Title: Arabidopsis thaliana Serine/threonine protein phosphatase 2A 55 kDa regulatory subunit B beta isoform (PP2AB2)

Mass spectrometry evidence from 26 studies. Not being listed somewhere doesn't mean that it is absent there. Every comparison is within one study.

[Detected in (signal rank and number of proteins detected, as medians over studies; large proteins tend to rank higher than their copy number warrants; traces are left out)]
- root  rank 1500 of 6600 (5 studies, 1200 to 1900)
- leaf epidermis (Arabidopsis thaliana with Fusarium graminearum)  rank 1700 of 3600 (1 study)
- seedling  rank 2000 of 5200 (8 studies, middle half 1600 to 2400)
- leaf epidermis  rank 1800 of 3700 (1 study)
- shoot  rank 2200 of 5200 (4 studies, 1300 to 4100)
- leaf  rank 1900 of 3500 (2 studies, 1900 to 2000)
- seed  rank 3000 of 7800 (1 study)
- rosette  rank 2700 of 4600 (2 studies, 2500 to 2900)
- mature pollen  rank 2400 of 3700 (1 study)
- whole plant  rank 2900 of 4900 (3 studies, 2200 to 6600)

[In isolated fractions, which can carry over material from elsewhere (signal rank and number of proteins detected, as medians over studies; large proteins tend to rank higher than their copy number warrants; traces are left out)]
- hypocotyl, cytosol  rank 870 of 2900 (1 study)

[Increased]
- Arabidopsis thaliana Col-0 plants; nitrogen starvation vs control with nitrogen: 1.9× (n=4)
- Arabidopsis thaliana plants; nitrogen starvation vs control with nitrogen, in atg5 knockout: 1.9× (n=4)
- Arabidopsis thaliana plants; nitrogen starvation vs control with nitrogen, in atg7 knockout: 1.7× (n=4)
- Arabidopsis thaliana plants; nitrogen starvation vs control with nitrogen, in atg8 nine-gene mutant: 1.6× (n=4)

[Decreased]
- seeds of Arabidopsis thaliana accession Cvi-0; imbibed (48 h) vs after-ripened seeds, monosomal fraction: 2× (n=3)
- whole seedlings of Arabidopsis thaliana Col-0 grown 3 days in the dark; 24 h white light vs 0 h (etiolated): 2.3× (n=3)
- whole seedlings of Arabidopsis thaliana Col-0 grown 3 days in the dark; 48 h white light vs 0 h (etiolated): 2.3× (n=3)
- whole seedlings of Arabidopsis thaliana Col-0 grown 3 days in the dark; 72 h white light vs 0 h (etiolated): 2.1× (n=3)
- whole seedlings of Arabidopsis thaliana Col-0 grown 3 days in the dark; 96 h white light vs 0 h (etiolated): 2.5× (n=3)
- Arabidopsis thaliana Col-0 plants; carbon starvation vs control with carbon: 1.7× (n=4)

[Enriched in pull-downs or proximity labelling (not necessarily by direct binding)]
- transgenic Arabidopsis thaliana seedlings expressing TurboID fusions, grown 16 days on 14N or 15N medium; BIN2-YFP-TurboID vs YFP-YFP-TurboID proximity labeling: 2.3× (n=2)
- streptavidin pull-downs from biotin-treated 7-day-old Arabidopsis thaliana seedlings; GBPL3-TurboID-3HA pull-down vs wild-type control pull-down: 2.6× (n=2)